**Cryptococcus neoformans CNAG_07745 (alcohol dehydrogenase)**

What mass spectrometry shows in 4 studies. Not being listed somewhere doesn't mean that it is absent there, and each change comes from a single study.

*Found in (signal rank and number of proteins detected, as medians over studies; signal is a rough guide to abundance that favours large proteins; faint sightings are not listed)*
* cultured cells [no. 140 of 2700 (3 studies, 6 to 220)]

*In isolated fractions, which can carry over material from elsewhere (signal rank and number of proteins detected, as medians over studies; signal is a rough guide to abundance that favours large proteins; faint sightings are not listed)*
* cultured cells, cytoplasm [no. 26 of 820 (1 study)]

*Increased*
* DMEM at 37°C and 5% CO2 vs YPD at 30°C, wild type [Cryptococcus neoformans KN99 cells]: 9.2-fold (n=4)